Title: Inter-alpha-trypsin inhibitor heavy chain 2 (ITIH2), Canis lupus

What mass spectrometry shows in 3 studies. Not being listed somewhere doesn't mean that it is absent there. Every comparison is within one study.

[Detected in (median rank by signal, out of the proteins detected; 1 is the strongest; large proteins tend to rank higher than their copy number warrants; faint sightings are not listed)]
  blood plasma — rank 38 of 220 (1 study)
  cerebrospinal fluid — rank 250 of 1000 (1 study)

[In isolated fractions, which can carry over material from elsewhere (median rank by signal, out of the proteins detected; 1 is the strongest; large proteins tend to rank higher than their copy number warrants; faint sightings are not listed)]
  blood serum, depleted of abundant proteins — rank 33 of 370 (1 study)
  cerebrospinal fluid, extracellular vesicles — rank 86 of 1300 (1 study)
  cerebrospinal fluid, SEC fraction 4 — rank 110 of 1100 (1 study)
  cerebrospinal fluid, SEC fraction 5 — rank 150 of 1200 (1 study)
  cerebrospinal fluid, depleted of abundant proteins — rank 240 of 1100 (1 study)

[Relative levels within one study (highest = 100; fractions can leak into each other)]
  fractions of cerebrospinal fluid: extracellular vesicles 100, SEC fraction 4 57, SEC fraction 5 32, whole 17, down to depleted of abundant proteins 15

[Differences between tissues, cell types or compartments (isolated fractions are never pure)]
  SEC fraction 3 (EV-enriched) vs intact CSF [pooled cerebrospinal fluid from dogs]: 6× higher (n=3)
  SEC fraction 3 vs SEC fraction 5 [pooled cerebrospinal fluid from dogs]: 2.4× higher (n=3)